**Arabidopsis thaliana At5g45310, AT5g45310/K9E15_9**

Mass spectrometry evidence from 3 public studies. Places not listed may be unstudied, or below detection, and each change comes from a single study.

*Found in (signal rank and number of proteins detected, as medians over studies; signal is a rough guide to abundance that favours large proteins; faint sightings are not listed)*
• seed: rank 1500 of 7800 (1 study)
• dry seed: rank 1000 of 2800 (1 study)

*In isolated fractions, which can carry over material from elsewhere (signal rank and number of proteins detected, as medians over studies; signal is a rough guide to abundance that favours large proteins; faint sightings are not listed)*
• seed, polysomes: rank 920 of 5300 (1 study)
• seed, monosomes: rank 1600 of 6300 (1 study)

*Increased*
• Cvi-0 vs Col-0, imbibed seeds, monosomal fraction — seeds of Arabidopsis thaliana accession Cvi-0 vs seeds of Arabidopsis thaliana accession Col-0 — 5.3x (n=3)
• Cvi-0 vs Col-0, imbibed seeds, polysomal fraction — seeds of Arabidopsis thaliana accession Cvi-0 vs seeds of Arabidopsis thaliana accession Col-0 — 3.9x (n=3)

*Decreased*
• imbibed (48 h) vs freshly harvested seeds, polysomal fraction — seeds of Arabidopsis thaliana accession Col-0 — 5.2x (n=3)